# SM 18:1;O2/22:3

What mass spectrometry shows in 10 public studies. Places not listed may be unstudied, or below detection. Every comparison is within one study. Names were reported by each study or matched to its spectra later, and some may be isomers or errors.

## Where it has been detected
* liver (Mus musculus) | 2 studies
* skeletal muscle (Danio rerio) | 1 study
* esophagus (Homo sapiens) | 1 study
* superior frontal grey matter (Homo sapiens) | 1 study
* superior frontal white matter (Homo sapiens) | 1 study
* superior parietal grey matter (Homo sapiens) | 1 study
* superior parietal white matter (Homo sapiens) | 1 study
* T3M4 cells (Homo sapiens) | 1 study
* blood serum (Mus musculus) | 1 study
* liver tumor (Mus musculus) | 1 study
* brain (Mus musculus) | 1 study
* white adipose tissue (Myotis lucifugus) | 1 study

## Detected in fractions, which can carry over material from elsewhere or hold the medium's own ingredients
* SH-SY5Y cells, endolysosomes (Homo sapiens) | 1 study

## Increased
* adipose tissue of wild-caught male Mozambique tilapia from Loskop Dam; pansteatitis vs healthy, in males: 2.3-fold (n=9)

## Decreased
* serum of adult male C57BL/6 mice; deoxycholic acid in drinking water vs plain water, both on chow diet: 1.8-fold (n=11)